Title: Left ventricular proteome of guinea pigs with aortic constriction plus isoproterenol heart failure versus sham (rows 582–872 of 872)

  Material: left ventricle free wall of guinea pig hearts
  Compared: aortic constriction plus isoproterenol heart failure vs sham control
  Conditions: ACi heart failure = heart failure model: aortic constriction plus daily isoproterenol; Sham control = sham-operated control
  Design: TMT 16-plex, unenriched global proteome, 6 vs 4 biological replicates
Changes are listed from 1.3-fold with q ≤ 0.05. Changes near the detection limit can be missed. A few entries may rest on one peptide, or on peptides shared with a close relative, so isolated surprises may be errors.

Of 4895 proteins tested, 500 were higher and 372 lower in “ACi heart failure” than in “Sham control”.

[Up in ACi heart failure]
  zinc finger protein 184 isoform X1 (Znf184)	1.4×, 6/6 agree
  40S ribosomal protein S20 (Rps20)	1.4×, 6/6 agree
  cytoskeleton-associated protein 5 isoform X1 (Ckap5)	1.4×, 6/6 agree
  glycogen [starch] synthase, liver (Gys2)	1.4×, 6/6 agree
  integrin beta-5 (Itgb5)	1.4×, 6/6 agree
  multidrug resistance-associated protein 4 (Abcc4)	1.4×, 6/6 agree
  pre-mRNA-processing-splicing factor 8 (Prpf8)	1.4×, 6/6 agree
  neurobeachin-like protein 1 (Nbeal1)	1.4×, 6/6 agree
  adenosylhomocysteinase 3 (Ahcyl2)	1.4×, 6/6 agree
  chondroitin sulfate proteoglycan 4 (Cspg4)	1.4×, 6/6 agree
  ATP-binding cassette sub-family F member 2 (Abcf2)	1.4×, 6/6 agree
  serine/threonine-protein kinase MARK1 isoform X1 (Mark1)	1.4×, 5/6 agree
  leiomodin-2 (Lmod2)	1.4×, 6/6 agree
  nuclear pore complex protein Nup205 (Nup205)	1.4×, 6/6 agree
  carboxypeptidase M isoform X1 (Cpm)	1.4×, 6/6 agree
  ras-related protein Rab-12 (Rab12)	1.4×, 6/6 agree
  cytoplasmic FMR1-interacting protein 1 isoform X1 (Cyfip1)	1.4×, 6/6 agree
  transcriptional adapter 3 (Tada3)	1.4×, 5/6 agree
  leucine-rich repeat flightless-interacting protein 2 isoform X1 (Lrrfip2)	1.4×, 6/6 agree
  plasminogen activator inhibitor 1 RNA-binding protein (Serbp1)	1.4×, 6/6 agree
  transducin beta-like protein 2 (Tbl2)	1.4×, 6/6 agree
  E3 ubiquitin-protein ligase RNF170 isoform X1 (Rnf170)	1.4×, 6/6 agree
  histone H1.0 (H1-0)	1.4×, 6/6 agree
  antigen peptide transporter 1 isoform X1 (Tap1)	1.4×, 6/6 agree
  sideroflexin-3 (Sfxn3)	1.4×, 6/6 agree
  N-lysine methyltransferase SETD6 (Setd6)	1.4×, 6/6 agree
  40S ribosomal protein S14 (Rps14)	1.4×, 6/6 agree
  vam6/Vps39-like protein (Vps39)	1.4×, 6/6 agree
  glutamyl aminopeptidase (Enpep)	1.4×, 6/6 agree
  40S ribosomal protein S6 (Rps6)	1.4×, 6/6 agree
  endoplasmic reticulum junction formation protein lunapark (Lnpk)	1.4×, 6/6 agree
  transmembrane 9 superfamily member 4 (Tm9sf4)	1.4×, 6/6 agree
  60S ribosomal protein L23 (Rpl23)	1.4×, 6/6 agree
  40S ribosomal protein S25 (Rps25)	1.4×, 6/6 agree
  target of Nesh-SH3 (Abi3bp)	1.4×, 6/6 agree
  ferritin light chain (Ftl)	1.4×, 6/6 agree
  magnesium transporter protein 1 (Magt1)	1.4×, 6/6 agree
  cordon-bleu protein-like 1 (Cobll1)	1.4×, 6/6 agree
  plectin (Plec)	1.4×, 6/6 agree
  FYVE, RhoGEF and PH domain-containing protein 5 (Fgd5)	1.4×, 6/6 agree
  extended synaptotagmin-1 (Esyt1)	1.4×, 6/6 agree
  synaptojanin-1 isoform X1 (Synj1)	1.4×, 6/6 agree
  DENN domain-containing protein 5A (Dennd5a)	1.4×, 6/6 agree
  cell adhesion molecule 4 (Cadm4)	1.4×, 6/6 agree
  ribosome-binding protein 1-like (KTN1)	1.4×, 6/6 agree
  selenoprotein N (Selenon)	1.4×, 6/6 agree
  protein flightless-1 homolog isoform X1 (Flii)	1.4×, 6/6 agree
  probable peptide chain release factor C12orf65 homolog, mitochondrial (CUNH12orf65)	1.4×, 6/6 agree
  zinc transporter SLC39A7 (Slc39a7)	1.4×, 6/6 agree
  ferritin heavy chain (Fth1)	1.4×, 6/6 agree
  serine/threonine-protein kinase LMTK2 isoform X1 (Lmtk2)	1.4×, 6/6 agree
  60S ribosomal protein L26 (Rpl26)	1.4×, 6/6 agree
  endothelial cell-selective adhesion molecule isoform X1 (Esam)	1.4×, 6/6 agree
  ras-interacting protein 1 (Rasip1)	1.4×, 6/6 agree
  PDZ and LIM domain protein 2 (Pdlim2)	1.4×, 6/6 agree
  lactadherin isoform X1 (Mfge8)	1.4×, 6/6 agree
  40S ribosomal protein S4, X isoform-like (LOC100729272)	1.4×, 6/6 agree
  transgelin (Tagln)	1.4×, 6/6 agree
  lysyl oxidase homolog 2 (Loxl2)	1.4×, 6/6 agree
  UV radiation resistance-associated gene protein (Uvrag)	1.4×, 6/6 agree
  acyl-CoA dehydrogenase family member 11 isoform X1 (Acad11)	1.4×, 6/6 agree
  mitogen-activated protein kinase kinase kinase kinase 5 (Map4k5)	1.4×, 6/6 agree
  heme oxygenase 1 isoform X1 (Hmox1)	1.4×, 6/6 agree
  uncharacterized protein LOC100734474 isoform X1 (Adprhl1)	1.4×, 6/6 agree
  phosphatidylglycerophosphatase and protein-tyrosine phosphatase 1 isoform X1 (Ptpmt1)	1.4×, 5/6 agree
  nitric oxide synthase, endothelial (Nos3)	1.4×, 6/6 agree
  heat shock protein beta-7 (Hspb7)	1.4×, 6/6 agree
  integrin beta-3 (Itgb3)	1.4×, 6/6 agree
  PDZ and LIM domain protein 5 isoform X2 (Pdlim5)	1.4×, 6/6 agree
  prolactin regulatory element-binding protein (Preb)	1.4×, 6/6 agree
  40S ribosomal protein S5 (Rps5)	1.4×, 6/6 agree
  ubiquitin-associated domain-containing protein 2 (Ubac2)	1.4×, 6/6 agree
  dedicator of cytokinesis protein 1 isoform X1 (Dock1)	1.4×, 6/6 agree
  long-chain-fatty-acid--CoA ligase 5 (Acsl5)	1.4×, 6/6 agree
  ATP-binding cassette sub-family F member 1 (Abcf1)	1.4×, 6/6 agree
  neutral alpha-glucosidase AB isoform X3 (Ganab)	1.4×, 6/6 agree
  glycylpeptide N-tetradecanoyltransferase 1 (Nmt1)	1.4×, 6/6 agree
  1,4-alpha-glucan-branching enzyme (Gbe1)	1.4×, 6/6 agree
  40S ribosomal protein S7 (Rps7)	1.4×, 6/6 agree
  chloride intracellular channel protein 1 (Clic1)	1.4×, 5/6 agree
  ephrin-B1 (Efnb1)	1.4×, 6/6 agree
  ATP-dependent DNA helicase Q5 isoform X1 (Recql5)	1.4×, 6/6 agree
  40S ribosomal protein S3a (Rps3a)	1.4×, 6/6 agree
  BAG family molecular chaperone regulator 1 (Bag1)	1.4×, 6/6 agree
  alpha-crystallin B chain (Cryab)	1.4×, 6/6 agree
  mitochondrial dynamics protein MID51 isoform X1 (Mief1)	1.4×, 6/6 agree
  V-type proton ATPase subunit D (Atp6v1d)	1.4×, 6/6 agree
  NADPH--cytochrome P450 reductase (Por)	1.4×, 6/6 agree
  eukaryotic translation initiation factor 4 gamma 2 (Eif4g2)	1.4×, 6/6 agree
  vacuole membrane protein 1 (Vmp1)	1.4×, 6/6 agree
  polymerase delta-interacting protein 3 (Poldip3)	1.4×, 6/6 agree
  tubulin beta-3 chain (TUBB3)	1.4×, 6/6 agree
  cation-independent mannose-6-phosphate receptor (Igf2r)	1.4×, 6/6 agree
  CD276 antigen (Cd276)	1.4×, 6/6 agree
  ephrin type-A receptor 2 (Epha2)	1.4×, 6/6 agree
  E3 SUMO-protein ligase RanBP2 (Ranbp2)	1.4×, 6/6 agree
  girdin (Ccdc88a)	1.4×, 6/6 agree
  clathrin heavy chain 1 isoform X1 (Cltc)	1.4×, 6/6 agree
  annexin A1 (Anxa1)	1.4×, 6/6 agree
  procollagen-lysine,2-oxoglutarate 5-dioxygenase 3 (Plod3)	1.4×, 6/6 agree
  60S ribosomal protein L38 (Rpl38)	1.4×, 6/6 agree
  signal peptidase complex subunit 2 (Spcs2)	1.4×, 6/6 agree
  Flavin-containing monooxygenase 5 (FMO5)	1.4×, 6/6 agree
  zyxin (Zyx)	1.4×, 6/6 agree
  unconventional myosin-XVIIIb isoform X1 (Myo18b)	1.3×, 6/6 agree
  macrophage-capping protein (Capg)	1.3×, 6/6 agree
  interleukin enhancer-binding factor 3 isoform X1 (Ilf3)	1.3×, 6/6 agree
  heterogeneous nuclear ribonucleoprotein R isoform X2 (Hnrnpr)	1.3×, 6/6 agree
  40S ribosomal protein S11 (Rps11)	1.3×, 6/6 agree
  intercellular adhesion molecule 2 (ICAM2)	1.3×, 6/6 agree
  small EDRK-rich factor 2 isoform X1 (Serf2)	1.3×, 6/6 agree
  palladin (Palld)	1.3×, 6/6 agree
  60S ribosomal protein L14 (Rpl14)	1.3×, 6/6 agree
  uncharacterized protein C15orf52 homolog isoform X1 (Ccdc9b)	1.3×, 6/6 agree
  protein SCO1 homolog, mitochondrial-like (SCO1)	1.3×, 6/6 agree
  endothelial protein C receptor (Procr)	1.3×, 6/6 agree
  ADP/ATP translocase 2 (Slc25a5)	1.3×, 6/6 agree
  moesin (Msn)	1.3×, 6/6 agree
  histone H3.3 (H3-3A)	1.3×, 6/6 agree
  cilia- and flagella-associated protein 20 (Cfap20)	1.3×, 6/6 agree
  pleckstrin homology-like domain family B member 2 isoform X2 (Phldb2)	1.3×, 6/6 agree
  importin-5 (Ipo5)	1.3×, 6/6 agree
  ras-related protein Ral-B (Ralb)	1.3×, 6/6 agree
  eukaryotic translation initiation factor 3 subunit C (EIF3C)	1.3×, 6/6 agree
  exocyst complex component 6B isoform X1 (Exoc6b)	1.3×, 6/6 agree
  diablo homolog, mitochondrial (Diablo)	1.3×, 6/6 agree
  60S ribosomal protein L30 (Rpl30)	1.3×, 6/6 agree
  nuclear mitotic apparatus protein 1 isoform X1 (Numa1)	1.3×, 6/6 agree
  mitochondrial 2-oxodicarboxylate carrier (Slc25a21)	1.3×, 6/6 agree
  disintegrin and metalloproteinase domain-containing protein 10 (Adam10)	1.3×, 6/6 agree
  transmembrane emp24 domain-containing protein 9 (Tmed9)	1.3×, 6/6 agree
  splicing factor 3B subunit 1 (Sf3b1)	1.3×, 6/6 agree
  cytochrome c oxidase assembly protein COX15 homolog isoform X1 (Cox15)	1.3×, 6/6 agree
  U2 small nuclear ribonucleoprotein B'' (Snrpb2)	1.3×, 6/6 agree
  translocon-associated protein subunit delta isoform X1 (Ssr4)	1.3×, 6/6 agree
  SUN domain-containing protein 2 isoform X2 (Sun2)	1.3×, 6/6 agree
  thioredoxin-related transmembrane protein 1 (Tmx1)	1.3×, 6/6 agree
  translocon-associated protein subunit gamma (Ssr3)	1.3×, 6/6 agree
  switch-associated protein 70 isoform X1 (Swap70)	1.3×, 6/6 agree
  partner of Y14 and mago isoform X1 (Pym1)	1.3×, 6/6 agree
  signal peptidase complex catalytic subunit SEC11A (Sec11a)	1.3×, 6/6 agree
  ras-related C3 botulinum toxin substrate 1 isoform X1 (Rac1)	1.3×, 6/6 agree
  dnaJ homolog subfamily B member 4 (Dnajb4)	1.3×, 6/6 agree
  zinc finger protein 37 homolog (Zfp37)	1.3×, 6/6 agree
  AMP deaminase 3 (Ampd3)	1.3×, 6/6 agree
  replication stress response regulator SDE2 (Sde2)	1.3×, 6/6 agree
  EGF-containing fibulin-like extracellular matrix protein 2 (Efemp2)	1.3×, 6/6 agree
  ras-related protein Rab-5C (Rab5c)	1.3×, 6/6 agree
  unconventional myosin-Ic isoform X1 (Myo1c)	1.3×, 6/6 agree
  40S ribosomal protein S18 (Rps18)	1.3×, 6/6 agree
  exosome component 10 (Exosc10)	1.3×, 6/6 agree
  aldehyde dehydrogenase family 3 member B1 (Aldh3b1)	1.3×, 5/6 agree
  FACT complex subunit SPT16 (Supt16h)	1.3×, 6/6 agree
  armadillo repeat-containing X-linked protein 3 (Armcx3)	1.3×, 6/6 agree
  60 kDa lysophospholipase (Aspg)	1.3×, 6/6 agree
  zinc finger protein 622 (Znf622)	1.3×, 6/6 agree
  peptidyl-prolyl cis-trans isomerase B (Ppib)	1.3×, 6/6 agree
  protein transport protein Sec23B (Sec23b)	1.3×, 6/6 agree
  exocyst complex component 2 (Exoc2)	1.3×, 6/6 agree
  integrin beta-1 isoform X2 (Itgb1)	1.3×, 6/6 agree
  60S ribosomal protein L8 (Rpl8)	1.3×, 6/6 agree
  filamin-binding LIM protein 1 (Fblim1)	1.3×, 6/6 agree
  vesicle-trafficking protein SEC22b (Sec22b)	1.3×, 6/6 agree
  E3 ubiquitin-protein ligase RNF213 (Rnf213)	1.3×, 6/6 agree
  eukaryotic initiation factor 4A-I (Eif4a1)	1.3×, 5/6 agree
  integrin alpha-V (Itgav)	1.3×, 6/6 agree
  LIM and senescent cell antigen-like-containing domain protein 1 isoform X2 (Lims1)	1.3×, 6/6 agree
  fibulin-2 (Fbln2)	1.3×, 6/6 agree
  olfactory receptor 52A1-like (OR52A1)	1.3×, 6/6 agree
  40S ribosomal protein S9 (Rps9)	1.3×, 6/6 agree
  uncharacterized protein C18orf8 homolog (Rmc1)	1.3×, 6/6 agree
  polyadenylate-binding protein 1-like 2 (PABPC1)	1.3×, 6/6 agree
  zinc finger protein 512B isoform X1 (Znf512b)	1.3×, 6/6 agree
  sodium channel protein type 5 subunit alpha isoform X1 (Scn5a)	1.3×, 6/6 agree
  40S ribosomal protein S17 (Rps17)	1.3×, 6/6 agree
  AP-2 complex subunit alpha-1 isoform X1 (Ap2a1)	1.3×, 6/6 agree
  actin-related protein 2/3 complex subunit 4 isoform X1 (Arpc4)	1.3×, 6/6 agree
  arf-GAP with Rho-GAP domain, ANK repeat and PH domain-containing protein 1 isoform X1 (Arap1)	1.3×, 6/6 agree
  plastin-3 (Pls3)	1.3×, 6/6 agree
  inositol 1,4,5-trisphosphate receptor type 1 isoform X1 (Itpr1)	1.3×, 6/6 agree
  metastasis-associated protein MTA2 (Mta2)	1.3×, 6/6 agree
  AP-1 complex subunit gamma-1 (Ap1g1)	1.3×, 6/6 agree
  RNA-binding motif protein, X chromosome (Rbmx)	1.3×, 6/6 agree
  1-phosphatidylinositol 4,5-bisphosphate phosphodiesterase gamma-1 (Plcg1)	1.3×, 6/6 agree
  clathrin heavy chain 2 isoform X1 (Cltcl1)	1.3×, 6/6 agree
  cyclin-dependent kinase 2 isoform X1 (Cdk2)	1.3×, 6/6 agree
  integrin beta-4 isoform X6 (Itgb4)	1.3×, 6/6 agree
  atlastin-3 (Atl3)	1.3×, 6/6 agree
  very-long-chain (3R)-3-hydroxyacyl-CoA dehydratase 3 (Hacd3)	1.3×, 6/6 agree
  40S ribosomal protein S16 (Rps16)	1.3×, 6/6 agree
  extended synaptotagmin-2 (Esyt2)	1.3×, 5/6 agree
  signal recognition particle receptor subunit alpha (Srpra)	1.3×, 6/6 agree
  tripartite motif-containing protein 65 isoform X1 (Trim65)	1.3×, 6/6 agree
  nuclear inhibitor of protein phosphatase 1 isoform X1 (Ppp1r8)	1.3×, 6/6 agree
  peptidase inhibitor 16 (Pi16)	1.3×, 5/6 agree
  UPF0729 protein C18orf32 homolog (CUNH18orf32)	1.3×, 6/6 agree
  secernin-1 (Scrn1)	1.3×, 6/6 agree
  dystonin isoform X2 (Dst)	1.3×, 6/6 agree
  ankyrin repeat domain-containing protein 17 (Ankrd17)	1.3×, 6/6 agree
  60S ribosomal protein L36 (Rpl36)	1.3×, 6/6 agree
  60S ribosomal protein L35a (Rpl35a)	1.3×, 6/6 agree
  aminopeptidase N (Anpep)	1.3×, 6/6 agree
  60S ribosomal protein L13 (Rpl13)	1.3×, 6/6 agree
  retrotransposon Gag-like protein 9 (Rtl9)	1.3×, 5/6 agree
  thromboxane-A synthase (Tbxas1)	1.3×, 6/6 agree
  reticulon-4 isoform X3 (Rtn4)	1.3×, 5/6 agree
  endogenous retrovirus group K member 7 Pro protein-like (XYLB)	1.3×, 6/6 agree
  CAAX prenyl protease 1 homolog isoform X1 (Zmpste24)	1.3×, 6/6 agree
  receptor-type tyrosine-protein phosphatase alpha isoform X1 (Ptpra)	1.3×, 6/6 agree

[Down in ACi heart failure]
  protein FAM192A isoform X1 (Fam192a)	1.3×, 6/6 agree
  C-Myc-binding protein (Mycbp)	1.3×, 6/6 agree
  prefoldin subunit 1 (Pfdn1)	1.3×, 6/6 agree
  myoglobin (Mb)	1.3×, 6/6 agree
  integrin alpha-9 (Itga9)	1.3×, 6/6 agree
  very-long-chain (3R)-3-hydroxyacyl-CoA dehydratase 1 (Hacd1)	1.3×, 6/6 agree
  TBC1 domain family member 7 (Tbc1d7)	1.3×, 6/6 agree
  Peroxisomal trans-2-enoyl-CoA reductase (PECR)	1.3×, 6/6 agree
  2'-deoxynucleoside 5'-phosphate N-hydrolase 1 (Dnph1)	1.3×, 6/6 agree
  NADH dehydrogenase [ubiquinone] iron-sulfur protein 8, mitochondrial (Ndufs8)	1.3×, 6/6 agree
  fumarate hydratase, mitochondrial (Fh)	1.3×, 6/6 agree
  hepatoma-derived growth factor (Hdgf)	1.3×, 6/6 agree
  WD repeat-containing protein 92 (Wdr92)	1.3×, 6/6 agree
  pleckstrin homology domain-containing family A member 6 isoform X1 (Plekha6)	1.3×, 6/6 agree
  rap1 GTPase-activating protein 2 isoform X1 (Rap1gap2)	1.3×, 6/6 agree
  U6 snRNA-associated Sm-like protein LSm7 (Lsm7)	1.3×, 6/6 agree
  pericentriolar material 1 protein isoform X1 (Pcm1)	1.3×, 6/6 agree
  heat shock protein beta-2 (Hspb2)	1.3×, 6/6 agree
  UMP-CMP kinase 2, mitochondrial (Cmpk2)	1.3×, 6/6 agree
  ATPase inhibitor, mitochondrial (Atp5if1)	1.3×, 6/6 agree
  glutaredoxin-related protein 5, mitochondrial (Glrx5)	1.3×, 6/6 agree
  triadin (Trdn)	1.3×, 6/6 agree
  adhesion G protein-coupled receptor L2 isoform X1 (Adgrl2)	1.3×, 6/6 agree
  protein FAM186B (Fam186b)	1.3×, 6/6 agree
  proline-rich protein PRCC (Prcc)	1.3×, 6/6 agree
  protein preY, mitochondrial (Pyurf)	1.3×, 5/6 agree
  chromobox protein homolog 3 (Cbx3)	1.3×, 6/6 agree
  serine/threonine-protein kinase WNK2 (Wnk2)	1.3×, 6/6 agree
  cytochrome c oxidase copper chaperone (COX17)	1.3×, 6/6 agree
  nuclear receptor corepressor 1 (Ncor1)	1.3×, 6/6 agree
  A-kinase anchor protein 5 (Akap5)	1.3×, 6/6 agree
  nidogen-2 (Nid2)	1.3×, 6/6 agree
  thioredoxin-dependent peroxide reductase, mitochondrial (Prdx3)	1.3×, 6/6 agree
  thiosulfate sulfurtransferase (Tst)	1.3×, 6/6 agree
  heme-binding protein 1 (Hebp1)	1.3×, 6/6 agree
  bifunctional UDP-N-acetylglucosamine 2-epimerase/N-acetylmannosamine kinase isoform X1 (Gne)	1.3×, 6/6 agree
  prefoldin subunit 2 (Pfdn2)	1.3×, 6/6 agree
  peptidyl-prolyl cis-trans isomerase F, mitochondrial (Ppif)	1.3×, 6/6 agree
  ectopic P granules protein 5 homolog isoform X1 (Epg5)	1.3×, 6/6 agree
  flavin reductase (NADPH) (Blvrb)	1.3×, 6/6 agree
  ubiquitin-conjugating enzyme E2 D1 (Ube2d1)	1.3×, 6/6 agree
  cytoplasmic protein NCK2 (Nck2)	1.3×, 6/6 agree
  BLOC-1-related complex subunit 6 (Borcs6)	1.3×, 6/6 agree
  long-chain specific acyl-CoA dehydrogenase, mitochondrial, partial (Acadl)	1.3×, 6/6 agree
  ES1 protein homolog, mitochondrial (CUNH21orf33)	1.3×, 6/6 agree
  electron transfer flavoprotein-ubiquinone oxidoreductase, mitochondrial (Etfdh)	1.3×, 6/6 agree
  28S ribosomal protein S31, mitochondrial (Mrps31)	1.3×, 6/6 agree
  bis(5'-adenosyl)-triphosphatase (Fhit)	1.3×, 6/6 agree
  diphthine methyl ester synthase (Dph5)	1.3×, 6/6 agree
  gamma-soluble NSF attachment protein isoform X1 (Napg)	1.3×, 6/6 agree
  ADP-ribosylation factor-binding protein GGA3 isoform X1 (Gga3)	1.3×, 6/6 agree
  glutathione peroxidase 3 (Gpx3)	1.3×, 6/6 agree
  tumor protein D54 (Tpd52l2)	1.3×, 6/6 agree
  long-chain-fatty-acid--CoA ligase 4 (Acsl4)	1.3×, 6/6 agree
  galactokinase (Galk1)	1.3×, 6/6 agree
  F-actin-capping protein subunit alpha-2 (Capza2)	1.3×, 6/6 agree
  lysophospholipase-like protein 1 (Lyplal1)	1.3×, 6/6 agree
  vitronectin (Vtn)	1.3×, 6/6 agree
  dihydropteridine reductase (Qdpr)	1.3×, 6/6 agree
  nuclear autoantigenic sperm protein (Nasp)	1.3×, 6/6 agree
  fas apoptotic inhibitory molecule 1 (Faim)	1.3×, 6/6 agree
  heterogeneous nuclear ribonucleoprotein H3 isoform X1 (Hnrnph3)	1.3×, 6/6 agree
  serum amyloid P-component (Apcs)	1.3×, 6/6 agree
  nuclear receptor coactivator 5 isoform X1 (Ncoa5)	1.3×, 6/6 agree
  cleavage stimulation factor subunit 2 tau variant (Cstf2t)	1.3×, 6/6 agree
  crk-like protein (Crkl)	1.3×, 6/6 agree
  isoamyl acetate-hydrolyzing esterase 1 homolog isoform X1 (Iah1)	1.3×, 6/6 agree
  fatty acid-binding protein, heart (Fabp3)	1.3×, 6/6 agree
  ubiquinone biosynthesis protein COQ9, mitochondrial (Coq9)	1.3×, 6/6 agree
  galectin-related protein (Lgalsl)	1.3×, 6/6 agree
  aldehyde dehydrogenase family 1 member A3 (Aldh1a3)	1.3×, 6/6 agree
  insulin-like growth factor-binding protein complex acid labile subunit (Igfals)	1.3×, 6/6 agree
  3-ketoacyl-CoA thiolase, mitochondrial (Acaa2)	1.3×, 6/6 agree
  nucleolar protein 3 (Nol3)	1.3×, 6/6 agree
  complement component C7 (C7)	1.3×, 6/6 agree
  protein ABHD11 isoform X1 (Abhd11)	1.3×, 6/6 agree
  anthrax toxin receptor 2 (Antxr2)	1.3×, 6/6 agree
  ran-binding protein 3 isoform X1 (Ranbp3)	1.3×, 6/6 agree
  tropomyosin alpha-1 chain isoform X4 (Tpm1)	1.3×, 5/6 agree
  delta-1-pyrroline-5-carboxylate synthase isoform X1 (Aldh18a1)	1.3×, 6/6 agree
  limbic system-associated membrane protein (Lsamp)	1.3×, 6/6 agree
  mitochondrial import inner membrane translocase subunit Tim13 (Tim13)	1.3×, 6/6 agree